Histone-lysine N-methyltransferase 2B (KMT2B) in Homo sapiens

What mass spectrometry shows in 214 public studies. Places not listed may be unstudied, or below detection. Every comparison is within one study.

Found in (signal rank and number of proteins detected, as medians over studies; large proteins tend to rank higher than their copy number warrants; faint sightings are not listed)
D283 Med cells	rank 1400 of 9600 (1 study)
GP2d cells	rank 1400 of 6700 (1 study)
JJN-3 cells	rank 1700 of 8400 (1 study)
KBM-7 cells	rank 1600 of 7500 (1 study)
NCI-H929 cells	rank 1800 of 8500 (1 study)
TEX cells	rank 1800 of 6800 (1 study)
hCMEC/D3 cells	rank 1200 of 3200 (1 study)
KM12L4a cells	rank 2000 of 5600 (1 study)
AMO-1 cells	rank 1300 of 2600 (1 study)
LP-1 cells	rank 2500 of 8100 (1 study)
NALM-6 cells	rank 2600 of 8100 (1 study)
OPM-2 cells	rank 2600 of 8100 (1 study)
THP-1 macrophages	rank 1800 of 4000 (2 studies, 390 to 3300)
heart left ventricle	rank 1600 of 2800 (2 studies, 1000 to 2100)
NCI-H660 cells	rank 2900 of 9500 (1 study)
RC-K8 cells	rank 2600 of 7800 (1 study)
skeletal muscle	rank 2300 of 5100 (1 study)
HEK293T cells (Homo sapiens with Severe acute respiratory syndrome coronavirus 2)	rank 2400 of 5200 (1 study)
Flp-In T-REx 293 cells	rank 3100 of 8300 (1 study)
A549 cells (Homo sapiens with Influenza A virus)	rank 3200 of 8800 (2 studies, 1200 to 5200)
SUM159PT cells	rank 2800 of 6400 (1 study)
SK-N-BE(2) cells	rank 3100 of 7600 (1 study)
SU.86.86 cells	rank 3100 of 7900 (1 study)
HT-29 cells	rank 3400 of 9400 (2 studies, 2500 to 4400)
OCI-Ly1 cells	rank 3200 of 7900 (1 study)
LM2 cells	rank 3100 of 7400 (1 study)
Jurkat cells	rank 3200 of 7700 (3 studies, 2900 to 5000)
gastric cancer cell lines	rank 3200 of 7500 (1 study)
embryoid bodies	rank 3100 of 7200 (1 study)
hESC-derived organoids	rank 3100 of 7200 (1 study)
CD4+ T cells	rank 3300 of 7700 (1 study)
MD55A3 cells	rank 3300 of 7700 (1 study)
BeWo b30 cells	rank 2400 of 4000 (1 study)
OVCAR-3 cells	rank 3500 of 8700 (2 studies, 1900 to 5100)
RPMI 8226 cells	rank 2700 of 4900 (1 study)
OV231 cells	rank 3300 of 7200 (1 study)
BT-20 cells	rank 3500 of 8100 (1 study)
HL-60 cells	rank 3000 of 5900 (1 study)
Huh7 cells (Homo sapiens with MERS coronavirus)	rank 3300 of 6900 (1 study)
MCF7 cells	rank 3600 of 8000 (6 studies, 1300 to 6000)
MDA-MB-468 cells	rank 4200 of 11000 (1 study)
MV4-11 cells	rank 3300 of 6600 (2 studies, 2500 to 4100)
THP-1 macrophages (Homo sapiens with Vaccinia virus)	rank 3500 of 7200 (1 study)
HEK293T cells	rank 3500 of 7000 (15 studies, middle half 3200 to 4800)
iPSC-derived neural cells	rank 3800 of 8300 (1 study)
Flp-In 293 cells	rank 3700 of 7700 (1 study)
T-REx-293 cells	rank 4000 of 8900 (1 study)
pancreatic cancer cells	rank 3400 of 6300 (1 study)
NB1 cells	rank 3900 of 8300 (2 studies, 3400 to 4500)
Kasumi-1 cells	rank 2800 of 4200 (1 study)
U937 cells	rank 3700 of 7300 (1 study)
KCNR cells	rank 4100 of 8700 (1 study)
U2OS cells	rank 3900 of 8000 (3 studies, 3700 to 4300)
iPSC-derived neuronal cells	rank 3800 of 7600 (1 study)
MAST109 cells	rank 4100 of 8700 (1 study)
K029A cells	rank 3600 of 6600 (1 study)
T-ALL cells	rank 3800 of 7500 (1 study)
embryonic stem cells	rank 4000 of 8000 (4 studies, 2600 to 6300)
1321N1 cells	rank 4700 of 11000 (1 study)
MM.1S cells	rank 3500 of 6100 (4 studies, 2500 to 3800)
Huh7 cells	rank 4200 of 8700 (4 studies, 3600 to 6500)
MDA-MB-231 cells	rank 4200 of 8500 (4 studies, 3100 to 6400)
pelvis	rank 3400 of 5400 (1 study)
HT-1080 cells	rank 4200 of 8500 (2 studies, 4100 to 4300)
iPSC-derived retinal pigment epithelium	rank 4000 of 7600 (1 study)
trophectoderm-like cells	rank 4300 of 8600 (1 study)
Mast97 cells	rank 4300 of 8700 (1 study)
SEM cells	rank 4200 of 8100 (1 study)
HEK293 Flp-In cells	rank 4200 of 8400 (1 study)
HEK293 cells	rank 3900 of 7300 (17 studies, middle half 3500 to 4800)
SH-SY5Y cells	rank 4400 of 9000 (4 studies, 3700 to 4600)
iPSC-derived cardiomyocytes	rank 5000 of 11000 (1 study)
CD34+ hematopoietic stem/progenitor cells	rank 4000 of 7000 (1 study)
A375 cells	rank 3500 of 5500 (1 study)
foreskin fibroblasts	rank 4100 of 7200 (1 study)
SK-MEL-28 cells	rank 5000 of 11000 (1 study)
mesenchymal stem cells	rank 4200 of 7500 (1 study)
K562 cells	rank 4200 of 7600 (6 studies, 2400 to 5000)
induced pluripotent stem cells	rank 4200 of 7700 (9 studies, middle half 3200 to 5300)
PANC-1 cells	rank 4500 of 8600 (1 study)
SCaBER cells	rank 3600 of 5400 (1 study)
peripheral blood mononuclear cells	rank 3600 of 5500 (2 studies, 3200 to 4100)
lentoid bodies	rank 4700 of 8700 (1 study)
HCT116 cells	rank 4900 of 9600 (2 studies, 4800 to 5100)
Ishikawa cells	rank 4200 of 6800 (1 study)
Huh7 cells (Homo sapiens with Severe acute respiratory syndrome coronavirus 2)	rank 4500 of 7600 (1 study)
MIA PaCa-2 cells	rank 4200 of 6500 (2 studies)
cancer cell lines	rank 4400 of 7300 (1 study)
vertebra	rank 3900 of 5700 (1 study)
A549-hACE2 cells (Homo sapiens with Severe acute respiratory syndrome coronavirus 2)	rank 4300 of 6700 (1 study)
AML cells	rank 4100 of 6000 (1 study)
cultured breast cell line	rank 4400 of 6900 (1 study)
induced neurons	rank 4700 of 7800 (2 studies, 3700 to 5700)
KYSE-270 cells	rank 4800 of 8300 (1 study)
A549 cells	rank 4600 of 7400 (10 studies, middle half 4100 to 5000)
A549-hACE2 cells	rank 4400 of 6700 (1 study)
RKO cells	rank 4500 of 7000 (1 study)
VCaP cells	rank 4500 of 7100 (1 study)
HepG2 cells	rank 4900 of 8200 (4 studies, 3400 to 5500)
CD8+ CAR-T cells	rank 4300 of 6400 (1 study)
OV81.2 cells	rank 4600 of 7200 (1 study)
TIG-3 cells	rank 4500 of 6700 (1 study)
Huh7 cells (Homo sapiens with SARS coronavirus)	rank 4400 of 6500 (1 study)
293T cells	rank 4800 of 7600 (1 study)
lymphoma cell lines	rank 5200 of 9100 (1 study)
293T cells (Homo sapiens with Severe acute respiratory syndrome coronavirus 2)	rank 4800 of 7600 (1 study)
HAP1 cells	rank 4900 of 7400 (4 studies, 4500 to 6600)
MEG-01 cells	rank 4900 of 7400 (1 study)
PC-3 cells	rank 5500 of 9000 (1 study)
COR-L24 cells	rank 5300 of 8500 (1 study)
SK-MEL-147 cells	rank 5200 of 8000 (1 study)
Merkel cell carcinoma xenograft tumor (Homo sapiens with Mus musculus)	rank 6100 of 11000 (1 study)
MEL202 R625G-DEG cells	rank 5200 of 7900 (1 study)
BE(2)-C cells	rank 5100 of 7400 (1 study)
SW620 cells	rank 5300 of 7900 (1 study)
SW480 cells	rank 5500 of 8500 (2 studies, 4800 to 6200)
LS1034 cells	rank 5300 of 7900 (1 study)
LS180 cells	rank 6200 of 11000 (1 study)
medulloblastoma	rank 5500 of 8200 (1 study)
medulloblastoma tumor	rank 5600 of 8300 (1 study)
SK-MEL-2 cells	rank 5600 of 8000 (1 study)
TT cells	rank 5600 of 8100 (1 study)
cultured cancer cells	rank 5800 of 8300 (1 study)

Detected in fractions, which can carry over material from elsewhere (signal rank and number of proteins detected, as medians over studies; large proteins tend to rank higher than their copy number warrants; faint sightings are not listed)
Huh7 cells, nucleus	rank 460 of 4200 (1 study)
HEK293 cells, chromatin	rank 1100 of 4500 (1 study)
HEK293T cells, microsomes	rank 1600 of 5600 (1 study)

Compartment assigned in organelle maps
nucleus	NCI-H1975 cells, NCI-H727 cells, HEK293 cells, iNeurons
chromatin	A549 cells

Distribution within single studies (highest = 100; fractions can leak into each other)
HCC1599 cells 100, MDA-MB-453 cells 55, MDA-MB-468 cells 51, SUM185PE cells 49, down to BT-549 cells 37
SU.86.86 cells 100, KYSE-270 cells 34, COR-L24 cells 29, TT cells 20
MOLM-16 cells 100, K562 cells 45, NOMO-1 cells 33
fractions of HEK293T cells: microsomes 100, whole 71, REEP5-positive ER membrane vesicles 57

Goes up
human HCT116 cells with auxin-inducible degron-tagged UPF1; auxin-induced UPF1 depletion (6 h) vs DMSO: 2.2× (n=4)
human HCT116 cells with auxin-inducible degron-tagged UPF1; auxin-induced UPF1 depletion (12 h) vs DMSO: 3.8× (n=3)
human HCT116 cells with auxin-inducible degron-tagged UPF1; auxin-induced UPF1 depletion (15 h) vs DMSO: 5.6× (n=5)
human HCT116 cells with auxin-inducible degron-tagged UPF1; auxin-induced UPF1 depletion (18 h) vs DMSO: 7.6× (n=5)
human HCT116 cells with auxin-inducible degron-tagged UPF1; auxin-induced UPF1 depletion (24 h) vs DMSO: 6.7× (n=4)
crude chromatin fraction of human HEK293 cells; heat shock vs control: 2.8× (n=3)
crude chromatin fraction of human HEK293 cells; heat shock followed by recovery vs control: 2.1× (n=3)
human HEK293T cells; cPDS vs untreated: 1.7× (n=5)
human NGN3-inducible iPSC-derived neurons (NGN3m line) differentiated in culture; day 5 vs day 0 of doxycycline-induced NGN3 differentiation: 1.5× (n=3)
human PaTu-8902 pancreatic cancer cells; 5 uM brequinar (7 days) vs DMSO: 1.4× (n=3)
human RD-ES Ewing sarcoma cells with doxycycline-inducible EWSR1-FLI1 shRNA; doxycycline-induced EWSR1-FLI1 knockdown vs untreated: 1.8× (n=3)
human induced pluripotent stem cell-derived retinal pigment epithelium monolayers; 12 h after enzymatic dissociation vs undissociated monolayer: 1.5× (n=3)
human induced pluripotent stem cell-derived retinal pigment epithelium monolayers; 48 h after enzymatic dissociation vs undissociated monolayer: 1.8× (n=3)

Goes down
BRAF-inhibitor-resistant human A375R melanoma cells selected with PLX4032 vs human A375 melanoma cells; BRAF-inhibitor-resistant A375R vs parental A375, both DMSO-treated: 1.7× (n=4)
primary B cells isolated from human peripheral blood and cultured; EBV infection (4 days) vs uninfected: 1.4× (n=3)
primary B cells isolated from human peripheral blood and cultured; EBV infection (7 days) vs uninfected: 1.6× (n=3)
primary B cells isolated from human peripheral blood and cultured; EBV infection (14 days) vs uninfected: 1.5× (n=3)
10-week cortical organoids differentiated from human induced pluripotent stem cells vs human induced pluripotent stem cells (UCLiOO017-A-1 line); cortical organoids (IDMA medium) vs undifferentiated iPSCs: quantified only in iPSC (n=3)
human HCT-116 colon cancer cells; CB093 (24 h) vs DMSO: 1.8× (n=4)
human HEK293T cells; miR-34a vs negative control siRNA: 1.5× (n=5)
human HEK293T cells; abasic-modified miR-34a vs negative control siRNA: 1.4× (n=5)
human HEK293T cells; MG132 vs DMSO in complete medium: 1.7× (n=4)
human HEK293T cells; MG132 vs DMSO in cysteine-free medium: 1.6× (n=4)
human HT-29 colorectal adenocarcinoma cells; 50 µM mitragynine (24 h) vs DMSO vehicle: quantified only in vehicle control (n=5)
NP-40-insoluble fraction of human IMR90 lung fibroblasts; replicative senescent vs proliferative, both ATP-supplemented: 1.8× (n=4)
proliferative early-passage human IMR90 lung fibroblasts; Inflachromene (5 days) vs untreated: 3.7× (n=3)
proliferative early-passage human IMR90 lung fibroblasts; serum starvation (0.01% FBS, 1 day) vs complete medium: 1.6× (n=3)
induced hepatocytes differentiated from human iPSCs in culture vs human induced pluripotent stem cells; induced hepatocytes vs iPSCs, both control: 2.3× (n=5)
H9 human embryonic stem cells differentiating into induced neurons by NGN2 induction; day 8 vs day 0 of neuronal differentiation: 1.5× (n=2)
H9 human embryonic stem cells differentiating into induced neurons by NGN2 induction; day 10 vs day 0 of neuronal differentiation: 1.6× (n=2)
H9 human embryonic stem cells differentiating into induced neurons by NGN2 induction; day 12 vs day 0 of neuronal differentiation: 1.6× (n=2)
human KOLF2.1J iPSCs differentiated into neurons in culture; day 21 of neuronal differentiation vs undifferentiated iPSCs: 1.5× (n=5)
human KOLF2.1J iPSCs differentiated into neurons in culture; day 28 of neuronal differentiation vs undifferentiated iPSCs: 2.4× (n=5)
human Ff-I01 iPSCs differentiated into hepatocyte-like cells in 2D culture; day 4 of differentiation vs day 0 iPSCs: 1.4× (n=2)
human LM3 hepatocellular carcinoma cells; MALAT1 knockdown vs negative control: quantified only in control (n=3)
human MCF7 breast cancer cells; STARD7 shRNA knockdown vs control shRNA: 2× (n=3)
human MCF7 breast cancer cells; long-term estrogen-deprived (LTED) vs parental, both serum-starved and unstimulated: 1.5× (n=3)
human MDA-MB-231 breast cancer cells; palbociclib (7 days) vs DMSO, in serum-containing medium: 1.7× (n=2)
human MDA-MB-231 breast cancer cells; palbociclib (7 days) vs DMSO, serum-free medium for the last 24 h: 1.6× (n=3)
human MDA-MB-231 triple-negative breast cancer cells; radioresistant vs parental (radiosensitive): 2.6× (n=3)
human high-grade serous ovarian cancer cells; MEK inhibitor (72 h) vs DMSO: quantified only in DMSO (n=3)
pancreatic cells differentiated in vitro from human embryonic stem cell line HUES8; day 59 duct-like organoids vs day 13 pancreatic progenitors: 1.5× (n=3)
human ReNcell neural stem cells differentiated into neurons; day 8 vs day 0 of neuronal induction, 2D culture: 1.3× (n=2)
human ReNcell neural stem cells differentiated into neurons; day 18 vs day 0 of neuronal induction, 2D culture: 1.5× (n=2)
human SH-SY5Y neuroblastoma cells; differentiation for 10 days vs undifferentiated, wild type: 1.9× (n=3)
human SW620 colorectal adenocarcinoma cells vs human SW480 colorectal adenocarcinoma cells; SW620 vs SW480 cells: 1.3× (n=3)
human naive pluripotent stem cells differentiated in 2D culture toward trophectoderm; 2% DMSO vs N2B27 medium without DMSO: 1.6×
chromatin fraction of human U2OS cells; H2O2 (60 min) vs untreated: 1.6× (n=4)

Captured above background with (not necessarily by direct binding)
anti-EZH1 pull-downs from human fibroblasts vs anti-IgG pull-downs from human fibroblasts; EZH1 pull-down vs IgG control, quiescent cells: quantified only in Quiescent EZH1 (n=3)
BioID streptavidin pull-downs of BirA*-GR from human Flp-In T-REx 293 cells vs streptavidin pull-downs of BirA* control from human Flp-In T-REx 293 cells; BirA*-GR pull-down vs BirA* alone, both with dexamethasone: 4.9× (n=2)
streptavidin pull-downs of BioID-labelled proteins from human Flp-In T-REx 293 cells; PIH1D1 BioID vs EGFP BioID, with FBS: 2.6× (n=3)
biotinylated DNA pull-downs from nuclear extracts of human glioblastoma stem cells; IQGAP3 promoter region 1 DNA pull-down vs control pull-down: quantified only in promoter region 1 (n=2)
biotinylated DNA pull-downs from nuclear extracts of human glioblastoma stem cells; IQGAP3 promoter region 2 DNA pull-down vs control pull-down: quantified only in promoter region 2 (n=2)
APEX proximity-labelling streptavidin pull-downs from human HEK293 cells expressing mu-opioid receptor; EYA4-APEX vs cytosolic APEX: 5.9× (n=3)
streptavidin pull-downs from human HEK293 cells; tLT330-BirA*Flag pull-down vs BirA*Flag alone: 3.2× (n=3)
endogenous immunoprecipitations from human HEK293T cells; RBBP5 IP vs IgG control IP: quantified only in RBBP5 IP (n=3)
streptavidin pull-downs from human HEK293T cells transiently expressing BirA* fusion proteins; BirA*-LSD1 pull-down vs BirA*-NLS: 3.2× (n=3)
streptavidin pull-downs from human HEK293T cells transiently expressing BirA* fusion proteins; HDAC1-BirA* pull-down vs BirA*-NLS: 4.1× (n=3)
streptavidin pull-downs from human HEK293T cells transiently expressing BirA* fusion proteins; BirA*-CoREST1 pull-down vs BirA*-NLS: 4.6× (n=3)
streptavidin pull-downs from human HEK293T cells transiently expressing BirA* fusion proteins; BirA*-PHF21A pull-down vs BirA*-NLS: 4.4× (n=3)
lysates of interferon-treated, differentiated HBV-replicating HepG2H1.3 cells, pulled down with streptavidin beads; double-stranded DNA oligomer 033 pull-down vs beads only: quantified only in dsDNA 033 (n=4)
anti-menin immunoprecipitation from human Hs 578T cells; anti-menin IP vs beads without antibody: quantified only in Menin IP (n=3)
anti-GFP pull-downs from nuclear extracts of human MOLM13 cells expressing Menin-GFP; Menin-GFP pull-down vs control beads, untreated: quantified only in Menin-GFP (n=2)
nuclear extract pull-downs from human MV4-11 cells expressing doxycycline-induced Menin-GFP; Menin-GFP pull-down vs control agarose beads, untreated cells: quantified only in Menin-GFP (n=3)
nuclear extract pull-downs from human MV4-11 cells expressing doxycycline-induced Menin-GFP; Menin-GFP pull-down vs control agarose beads, VTP-50469 treated cells: quantified only in VTP Menin-GFP (n=3)
neutravidin pull-downs of biotinylated proteins from human NB4 cells expressing BirA ligase; C/EBPα p42-BirA vs BirA alone: 3.4× (n=8)
neutravidin pull-downs of biotinylated proteins from human NB4 cells expressing BirA ligase; C/EBPα p30-BirA vs BirA alone: 2.9× (n=4)
immunoprecipitates from cytosolic fractions of human neural stem cells; MAP1B pull-down vs control pull-down, cytosolic fraction: quantified only in cytosol MAP1B (n=3)
streptavidin pull-downs from human U2OS Flp-In T-REx cells expressing TurboID fusions, induced with tetracycline for 24 h; TurboID-Δ133p53β pull-down vs TurboID alone: 2.3× (n=3)
streptavidin pull-downs after antibody-targeted ProtA-Turbo biotinylation in human U937 cells; H3K9me3-targeted ProtA-Turbo vs IgG-targeted control: 34× (n=3)

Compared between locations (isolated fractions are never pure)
Homo sapiens CD4+ T cells; nucleus vs cytosol, resting cells: 9.1× higher (n=3)
Homo sapiens cultured cells; nucleus vs cytoplasm in mock-infected cells: quantified only in mock nucleus (n=4)
Homo sapiens; fibroblasts vs iPSCs: 1.6× lower (n=3)
Homo sapiens HEK293F cells; nuclear fraction vs cytoplasmic fraction: quantified only in nucleus input (n=4)
human HEK293T cells expressing cleavable epitope-tagged SEC61b; microsomes vs cell lysate: 1.5× higher (n=3)
Homo sapiens; skull vs pelvis: 1.6× lower (n=15)

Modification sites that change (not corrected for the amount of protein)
K2296 acetylation (Q9UMN6): human HAP1 cells; HDAC3 knockout with catalytically inactive HDAC3 vs wild type: 1.6× higher (n=3)
K959 acetylation (Q9UMN6): human HAP1 cells; MS-275 (3 µM, 24 h) vs untreated: 1.3× lower (n=3)
K996 acetylation (Q9UMN6): human JJN3 multiple myeloma cells; KANSL2 knockout vs wild type: 2.3× higher (n=4)
S1035 phosphorylation (Q9UMN6): human SW837 colorectal cancer cells; MRTX1257 (72 h) vs DMSO: 1.5× higher (n=4)
S1092 and/or S1095 phosphorylation (Q9UMN6): human Jurkat T cells; activation for 6 h vs unstimulated: 1.7× higher (n=3)
S1553 phosphorylation (Q9UMN6): human DLD-1 cells; 10% serum (10 min) vs untreated: 38× lower (n=4)
S1887 phosphorylation (Q9UMN6): human BT-474 cells; 10% serum (10 min) vs untreated: 4.2× higher (n=4)
S1887 phosphorylation (Q9UMN6): human DLD-1 cells; 10% serum (10 min) vs untreated: 9.2× higher (n=4)
S1890 phosphorylation (Q9UMN6): human BT-474 cells; 10% serum (10 min) vs untreated: 3.1× higher (n=4)
S1890 phosphorylation (Q9UMN6): human DLD-1 cells; 10% serum (10 min) vs untreated: 7.4× higher (n=4)
S1917 phosphorylation (Q9UMN6): human HaCaT cells; 10% serum (10 min) vs untreated: 2.5× lower (n=4)
S2086 phosphorylation (Q9UMN6): human RPE1 epithelial cells; DYRK1B-SFB overexpression (doxycycline, 36 h) vs DYRK1B control line: 1.5× lower (n=2)
S2155 phosphorylation (Q9UMN6): human DLD-1 cells; 10% serum (10 min) vs untreated: 6× higher (n=4)
S2270 phosphorylation (Q9UMN6): human RPE-1 retinal pigment epithelial cells; kinase-dead DYRK1A(K188R)-SFB vs wild-type DYRK1A-SFB overexpression: 2× higher (n=4)
S2288 phosphorylation (Q9UMN6): human pluripotent stem cells differentiating into cerebral organoids; 8 days vs 0 min of differentiation: 1.5× lower (n=4)
S2348 phosphorylation (Q9UMN6): human DLD-1 cells; 10% serum (10 min) vs untreated: 1.6× higher (n=4)
S2348 phosphorylation (Q9UMN6): human skin-derived mast cells cultured from skin; SCF (30 min) vs untreated: 1.9× higher (n=3)
S2348 phosphorylation (Q9UMN6): human skin-derived mast cells cultured from foreskin tissue; SCF (30 min) vs untreated: 1.9× higher (n=3)
S351 phosphorylation (Q9UMN6): human SW-480 colorectal adenocarcinoma cells; LB-100 (4 µM, 12 h) vs untreated: 2× lower (n=4)
S493 phosphorylation (Q9UMN6): human BL-2 Burkitt lymphoma cells; 30 min anti-IgM stimulation vs unstimulated, both with DMSO solvent: 1.3× lower (n=2)
S493 phosphorylation (Q9UMN6): human SW-480 colorectal adenocarcinoma cells; LB-100 (4 µM, 12 h) vs untreated: quantified only in untreated (n=4)
S570 phosphorylation (Q9UMN6): human SU-DHL-4 cells; additional 10% serum (10 min) vs untreated: 78× lower (n=4)
S582 phosphorylation (Q9UMN6): human ML-1 cells; 10% serum (10 min) vs untreated: 1.7× lower (n=4)
S821 phosphorylation (Q9UMN6): human RPE-1 retinal pigment epithelial cells; DYRK1A(WT)-SFB overexpression vs parental: 1.4× lower (n=4)
S821 phosphorylation (Q9UMN6): human SH-SY5Y neuroblastoma cells, serum-starved for 4 h; insulin (10 nM, 15 min) vs unstimulated: 2.1× higher (n=5)
S821 phosphorylation (Q9UMN6): human SH-SY5Y neuroblastoma cells, serum-starved for 4 h; IGF-1 (10 nM, 15 min) vs unstimulated: 1.9× higher (n=6)
S821 phosphorylation (Q9UMN6): human skin-derived mast cells cultured from skin; SCF (8 min) vs untreated: 1.8× higher (n=3)
S821 phosphorylation (Q9UMN6): human skin-derived mast cells cultured from skin; SCF (30 min) vs untreated: 2.3× higher (n=3)
S821 phosphorylation (Q9UMN6): human skin-derived mast cells cultured from foreskin tissue; SCF (8 min) vs untreated: 1.8× higher (n=3)
S821 phosphorylation (Q9UMN6): human skin-derived mast cells cultured from foreskin tissue; SCF (30 min) vs untreated: 2.3× higher (n=3)
S821 phosphorylation (Q9UMN6): human SW-480 colorectal adenocarcinoma cells; LB-100 (4 µM, 12 h) vs untreated: 1.6× lower (n=4)
S844 phosphorylation (Q9UMN6): human Jurkat T cells; activation for 6 h vs unstimulated: 1.7× lower (n=3)
S844 phosphorylation (Q9UMN6): human PANC-1 pancreatic carcinoma cells; vvDD-IL2 vaccinia virus infection vs mock: 1.4× higher (n=4)
S844 phosphorylation (Q9UMN6): human pluripotent stem cells differentiating into cerebral organoids; 8 days vs 0 min of differentiation: 1.5× lower (n=4)
T1484 phosphorylation (Q9UMN6): human RPE-1 retinal pigment epithelial cells; DYRK1A(WT)-SFB overexpression vs parental: 3.4× lower (n=4)
T1484 phosphorylation (Q9UMN6): human RPE-1 retinal pigment epithelial cells; kinase-dead DYRK1A(K188R)-SFB vs wild-type DYRK1A-SFB overexpression: 3.3× higher (n=4)
T1550 phosphorylation (Q9UMN6): human DLD-1 cells; 10% serum (10 min) vs untreated: 3.4× higher (n=4)
T2068 phosphorylation (Q9UMN6): human RPE-1 retinal pigment epithelial cells; DYRK1A(WT)-SFB overexpression vs parental: 1.3× lower (n=4)
T2083 phosphorylation (Q9UMN6): human RPE1 epithelial cells; DYRK1B-SFB overexpression (doxycycline, 36 h) vs DYRK1B control line: 1.4× lower (n=2)
T278 phosphorylation (Q9UMN6): human NCI-H358 lung cancer cells; MRTX1257 (24 h) vs DMSO: 1.6× lower (n=4)
T278 phosphorylation (Q9UMN6): human pluripotent stem cells differentiating into cerebral organoids; 4 days vs 0 min of differentiation: 1.6× lower (n=4)
T278 phosphorylation (Q9UMN6): human pluripotent stem cells differentiating into cerebral organoids; 8 days vs 0 min of differentiation: 1.9× lower (n=4)
T588 phosphorylation (Q9UMN6): human ML-1 cells; 10% serum (10 min) vs untreated: 1.7× lower (n=4)
T608 phosphorylation (Q9UMN6): human BL-2 Burkitt lymphoma cells; 30 min anti-IgM stimulation vs unstimulated, both with DMSO solvent: 1.6× lower (n=2)
T712 phosphorylation (Q9UMN6): human NCI-H358 lung cancer cells; MRTX1257 (24 h) vs DMSO: 2× lower (n=4)
T712 phosphorylation (Q9UMN6): human SW837 colorectal cancer cells; MRTX1257 (24 h) vs DMSO: 1.3× lower (n=4)
T713 phosphorylation (Q9UMN6): human NCI-H358 lung cancer cells; MRTX1257 (24 h) vs DMSO: 2.6× lower (n=4)
T713 phosphorylation (Q9UMN6): human PANC-1 pancreatic carcinoma cells; vvDD-IL2 vaccinia virus infection vs mock: 1.5× lower (n=4)
T713 phosphorylation (Q9UMN6): human pluripotent stem cells differentiating into cerebral organoids; 4 days vs 0 min of differentiation: 1.3× lower (n=4)
T713 phosphorylation (Q9UMN6): human pluripotent stem cells differentiating into cerebral organoids; 8 days vs 0 min of differentiation: 1.6× lower (n=4)
T713 phosphorylation (Q9UMN6): human SW837 colorectal cancer cells; MRTX1257 (24 h) vs DMSO: 1.4× lower (n=4)